PE 16:0_22:5

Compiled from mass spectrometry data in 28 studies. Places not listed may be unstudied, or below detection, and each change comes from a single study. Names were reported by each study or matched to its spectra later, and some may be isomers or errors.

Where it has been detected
- blood plasma (Homo sapiens): 5 studies
- liver (Mus musculus): 3 studies
- MDA-MB-231 cells (Homo sapiens): 2 studies
- bone marrow-derived macrophages (Mus musculus): 2 studies
- basal ganglia (Mus musculus): 2 studies
- cerebellum (Mus musculus): 2 studies
- cerebral cortex (Mus musculus): 2 studies
- hippocampus (Mus musculus): 2 studies
- hypothalamus (Mus musculus): 2 studies
- medulla (Mus musculus): 2 studies
- midbrain (Mus musculus): 2 studies
- olfactory bulb (Mus musculus): 2 studies
- pons (Mus musculus): 2 studies
- thalamus (Mus musculus): 2 studies
- HEK293 cells (Homo sapiens): 1 study
- tongue (Homo sapiens): 1 study
- subcutaneous adipose tissue (Homo sapiens): 1 study
- visceral adipose tissue (Homo sapiens): 1 study
- feces (Homo sapiens): 1 study
- aortic valve (Homo sapiens): 1 study
- MCF-7 cells (Homo sapiens): 1 study
- T-47D cells (Homo sapiens): 1 study
- A549 cells (Homo sapiens): 1 study
- glioblastoma stem cells (Homo sapiens): 1 study
- adrenal gland (Mus musculus): 1 study
- skeletal muscle (Mus musculus): 1 study
- small intestine (Mus musculus): 1 study
- testis (Mus musculus): 1 study
- white adipose tissue (Mus musculus): 1 study
- lung (Mus musculus): 1 study
- lung (Mus musculus with Mycobacterium tuberculosis): 1 study
- KPC cells (Mus musculus): 1 study
- tumor allograft (Mus musculus): 1 study
- liver tumor (Mus musculus): 1 study
- white adipose tissue (Myotis lucifugus): 1 study

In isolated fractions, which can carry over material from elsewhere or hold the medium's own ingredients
- heart, mitochondria (Mus musculus): 1 study
- skeletal muscle, mitochondria (Mus musculus): 1 study

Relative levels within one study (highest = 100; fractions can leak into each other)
- Mus musculus: olfactory bulb 100, thalamus 74, medulla 69, cerebral cortex 66, down to cerebellum 49

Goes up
- pansteatitis vs healthy, in males — adipose tissue of wild-caught male Mozambique tilapia from Loskop Dam — 1.9-fold (n=9)
- lauric acid-rich diet vs normal chow, both with vehicle — plasma of female mice with experimental autoimmune encephalomyelitis — 3.4-fold (n=9)
- TLR2 ligand (24 h) vs untreated — bone marrow-derived macrophages differentiated in culture from C57BL/6J mice — 1.6-fold (n=4)
- TLR7 ligand (24 h) vs untreated — bone marrow-derived macrophages differentiated in culture from C57BL/6J mice — 2.3-fold (n=4)
- TLR9 ligand (24 h) vs untreated — bone marrow-derived macrophages differentiated in culture from C57BL/6J mice — 2.5-fold (n=4)
- TLR2 ligand (48 h) vs untreated — bone marrow-derived macrophages differentiated in culture from C57BL/6J mice — 2.9-fold (n=4); this study has 2 more such comparisons
- TLR4 ligand (48 h) vs untreated — bone marrow-derived macrophages from C57BL/6J mice — 3.2-fold (n=4)
- TLR7 ligand (48 h) vs untreated — bone marrow-derived macrophages from C57BL/6J mice — 2.6-fold (n=4)
- TLR4 ligand (48 h) vs untreated, in MyD88 knockout — bone marrow-derived macrophages from C57BL/6J mice — 2.7-fold (n=4)
- LPS plus IFNγ vs untreated — bone marrow-derived macrophages from mice — 2.3-fold (n=4)
- giredestrant (7 days) vs DMSO — human MCF-7 breast cancer cells — 2.5-fold (n=4)
- giredestrant (14 days) vs DMSO — human MCF-7 breast cancer cells — 2.8-fold (n=4)
- giredestrant (1 nM, 7 days) vs DMSO — human MCF-7 breast cancer cells — 2.3-fold (n=4)
- giredestrant plus palbociclib (7 days) vs DMSO — human MCF-7 breast cancer cells — 1.7-fold (n=4)
- Fads2 knockout vs wild type — skeletal muscle of 8-10 week old male C57BL/6J mice — 1.7-fold (n=3)
- palbociclib (200 nM, 7 days) vs DMSO — human T-47D breast cancer cells — 1.7-fold (n=4)
- giredestrant plus palbociclib (7 days) vs DMSO — human T-47D breast cancer cells — 2.1-fold (n=4)
- oral squamous cell carcinoma vs healthy contralateral tongue tissue — tongue epithelial tissue of oral cancer patients — 2.3-fold (n=10)

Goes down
- CMPD1 (25 µM, 14 days) persister cells vs untreated parent cells — human RKI1 patient-derived glioblastoma stem cells — 6-fold (n=3)
- acute 1% CCl4 vs olive oil control — liver of adult male mice — 1.5-fold (n=6)
- Fads2 knockout vs wild type — testis of 8-10 week old male C57BL/6J mice — 4.4-fold (n=3)

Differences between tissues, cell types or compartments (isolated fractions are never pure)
- cerebellum vs cerebral cortex — brain regions of 92-week-old wild-type C57BL/6N mice — 1.7-fold lower (n=16)
- visceral vs subcutaneous adipose tissue, obese — Homo sapiens — 2-fold higher (n=6)